== Caenorhabditis elegans dhs-26 (DeHydrogenases, Short chain) [Q23612] ==

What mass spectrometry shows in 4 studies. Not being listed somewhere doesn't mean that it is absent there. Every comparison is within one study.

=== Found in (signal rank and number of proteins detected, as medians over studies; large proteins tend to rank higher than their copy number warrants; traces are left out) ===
- whole organism — no. 1500 of 4200 (2 studies, 1100 to 1800)
- whole animal — no. 3400 of 6000 (1 study)

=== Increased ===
- adult day 12 vs adult day 2, both control RNAi — whole adult Caenorhabditis elegans worms fed E. coli HT115 — 29× (n=5)

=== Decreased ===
- tif-1A RNAi vs control RNAi at adult day 12 — whole adult Caenorhabditis elegans worms fed E. coli HT115 — 4.1× (n=5)
- ncl-1 RNAi vs control RNAi at adult day 12 — whole adult Caenorhabditis elegans worms fed E. coli HT115 — 2.2× (n=5)